Title: CEP72 Centrosomal protein of 72 kDa, Homo sapiens

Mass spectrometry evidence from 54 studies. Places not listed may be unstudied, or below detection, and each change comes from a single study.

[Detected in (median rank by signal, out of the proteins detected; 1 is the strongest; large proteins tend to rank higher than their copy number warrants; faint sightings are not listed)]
451Lu cells: #660 of 4000 (1 study)
HT-29 cells: #2100 of 8000 (2 studies, 300 to 3900)
Flp-In T-REx 293 cells: #2200 of 8300 (1 study)
NB4 cells: #2200 of 6000 (1 study)
LM3 cells: #2700 of 5300 (1 study)
OCI-AML3 cells: #3200 of 6000 (1 study)
A549 cells (Homo sapiens with Human adenovirus C serotype 5): #3400 of 5600 (1 study)
K562 cells: #4100 of 8000 (2 studies, 3600 to 4500)
HAP1 cells: #4200 of 7900 (2 studies, 3000 to 5300)
Jurkat cells: #4300 of 7700 (3 studies, 3700 to 4600)
A2780 cells: #4300 of 7300 (1 study)
induced pluripotent stem cells: #4500 of 7700 (3 studies, 3900 to 5100)
U2OS cells: #4500 of 7700 (2 studies, 4400 to 4600)
2-cell embryo: #4100 of 6100 (1 study)
hESC-derived organoids: #4500 of 7200 (1 study)
HEK293 cells: #5000 of 8800 (2 studies, 4600 to 5400)
NCI-H660 cells: #5300 of 9500 (1 study)
Huh7 cells: #5200 of 7600 (1 study)
Huh7 cells (Homo sapiens with Severe acute respiratory syndrome coronavirus 2): #5200 of 7600 (1 study)
T-REx-293 cells: #6200 of 8900 (1 study)

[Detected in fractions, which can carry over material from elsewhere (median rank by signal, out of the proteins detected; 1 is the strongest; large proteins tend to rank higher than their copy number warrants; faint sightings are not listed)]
HEK293 cells, chromatin: #690 of 4500 (1 study)

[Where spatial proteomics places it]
centrosome: HEK293 cells

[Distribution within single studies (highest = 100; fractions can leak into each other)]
HCC1954 cells 100, HCC70 cells 55, HCC1937 cells 54, HCC1187 cells 49, down to LCC2 cells 31
CAL-51 cells 100, HCC38 cells 69, HCC1143 cells 68, BT-20 cells 66, down to SUM149PT cells 43
A3 cells 100, Jurkat cells 87, MOLT-3 cells 74, 697 cells 72, down to COG-LL-355h cells 29

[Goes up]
human HEK293 wild-type cells; hypoxia (1% O2, 1 week) vs normoxia (21% O2): 1.8-fold (n=3)
human IMR90 lung fibroblasts; 8 uM Bortezomib (4 h) vs untreated, proliferative cells: 1.7-fold (n=4)
early-stage non-small cell lung cancer tumours; large cell neuroendocrine carcinoma vs adenocarcinoma: 1.7-fold (n=10)

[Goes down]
human A549 lung epithelial cells; A. baumannii outer membrane vesicles (100 μg/ml, 3 h) vs PBS: 1.6-fold (n=5)
human HT-1080 fibrosarcoma cells; RSL3 vs vehicle (DMSO): 1.4-fold (n=3)
proliferative early-passage human IMR90 lung fibroblasts; serum starvation (0.01% FBS, 1 day) vs complete medium: quantified only in untreated (n=3)
human IMR90 lung fibroblasts; replicative senescence vs proliferative, both treated with 8 uM Bortezomib for 4 h: 1.6-fold (n=4)
H9 human embryonic stem cells differentiating into induced neurons by NGN2 induction; day 4 vs day 0 of neuronal differentiation: 2.8-fold (n=2)
H9 human embryonic stem cells differentiating into induced neurons by NGN2 induction; day 6 vs day 0 of neuronal differentiation: 3.2-fold (n=2)
H9 human embryonic stem cells differentiating into induced neurons by NGN2 induction; day 8 vs day 0 of neuronal differentiation: 4.3-fold (n=2)
H9 human embryonic stem cells differentiating into induced neurons by NGN2 induction; day 10 vs day 0 of neuronal differentiation: 5.1-fold (n=2)
H9 human embryonic stem cells differentiating into induced neurons by NGN2 induction; day 12 vs day 0 of neuronal differentiation: 5-fold (n=2)
human MDA-MB-231 breast cancer cells; WEHI-092 (10 µM, 24 h) vs DMSO: 1.7-fold (n=5)
human MDA-MB-231 breast cancer cells; WEHI-092 (6 h) vs DMSO: 1.6-fold (n=5)
human MDA-MB-231 breast cancer cells; WEHI-092 (24 h) vs DMSO: 1.7-fold (n=5)
human NCI-H1944 lung adenocarcinoma cells; IFN-γ (48 h) vs no IFN-γ, both with PTP4A1 siRNA: 1.6-fold (n=3)
human PaTu-8988T pancreatic cancer cells; 5 uM brequinar (24 h) vs DMSO: 2.4-fold (n=3)
human SW620 colorectal adenocarcinoma cells vs human SW480 colorectal adenocarcinoma cells; SW620 vs SW480 cells: 1.5-fold (n=3)
human U251 glioblastoma cells under continuous temozolomide treatment; temozolomide for 6 days vs untreated: quantified only in Day 0 (n=5)
human U937 promonocytic cells; DON plus prostratin vs untreated: 1.4-fold (n=3)

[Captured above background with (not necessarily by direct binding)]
streptavidin pull-downs of BioID-labelled proteins from human Flp-In T-REx 293 cells; PIH1D1 BioID vs EGFP BioID, with FBS: quantified only in PIH1D1 FBS (n=3)
anti-IGF2BP3 or control IgG immunoprecipitates from human HCT116 cells; anti-IGF2BP3 pull-down vs control IgG, DMSO vehicle: quantified only in IGF2BP3 DMSO (n=3)
anti-IGF2BP3 or control IgG immunoprecipitates from human HCT116 cells; anti-IGF2BP3 pull-down with RNase wash vs control IgG, DMSO vehicle: quantified only in IGF2BP3 DMSO RNase (n=3)
anti-HA pull-downs from human HEK293 cells; wild-type HA-N-MYC pull-down vs control pull-down: 7-fold (n=2)
anti-HA pull-downs from human HEK293 cells; P44L HA-N-MYC pull-down vs control pull-down: 7.6-fold (n=2)
streptavidin pull-downs of biotinylated proteins from human HEK293 (Flp-In T-REx) cells expressing PSMA4-miniTurbo vs streptavidin pull-downs of biotinylated proteins from human HEK293 (Flp-In T-REx) cells expressing miniTurbo alone; PSMA4-miniTurbo pull-down vs miniTurbo-only control pull-down, both untreated: 2.3-fold (n=4)
streptavidin pull-downs of APEX2-labelled proteins from human HEK293 cells expressing APEX2-fused constructs; wild-type TTP-APEX2 pull-down vs GFP-APEX2 pull-down: 2.3-fold (n=3)
streptavidin pull-downs of biotinylated proteins from human U87-MG cells expressing doxycycline-induced MX2 constructs with TurboID; MX2-TurboID fusion vs TurboID released from MX2 (T2A control), both infected with HSV-1: 2.7-fold (n=4)

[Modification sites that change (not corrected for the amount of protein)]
S237 phosphorylation (Q9P209): human cardiac myocytes (HCM) in culture; 10% serum (10 min) vs untreated: 3.7-fold lower (n=4)
S237 phosphorylation (Q9P209): human NCI-H358 lung cancer cells; MRTX1257 (24 h) vs DMSO: 1.5-fold lower (n=4)
S346 phosphorylation (Q9P209): human BT-474 cells; 10% serum (10 min) vs untreated: 6-fold lower (n=4)
S382 phosphorylation (Q9P209): human BL-2 Burkitt lymphoma cells; 30 min anti-IgM stimulation vs unstimulated, both with DMSO solvent: 1.4-fold higher (n=2)
S394 phosphorylation (Q9P209): human HaCaT cells; 10% serum (10 min) vs untreated: 9-fold lower (n=4)
S404 phosphorylation (Q9P209): human JMSU1 bladder cancer cells; erdafitinib-resistant vs parental: 3.3-fold lower (n=3)
S404 phosphorylation (Q9P209): human Jurkat T cells; activation for 6 h vs unstimulated: 1.6-fold lower (n=3)
S404 phosphorylation (Q9P209): human pancreatic ductal adenocarcinoma cells; copanlisib (24 h) vs vehicle control (24 h): 2.8-fold lower (n=3)
S404 phosphorylation (Q9P209): human pancreatic ductal adenocarcinoma cells; copanlisib plus subasumstat (24 h) vs vehicle control (24 h): 2.3-fold lower (n=3)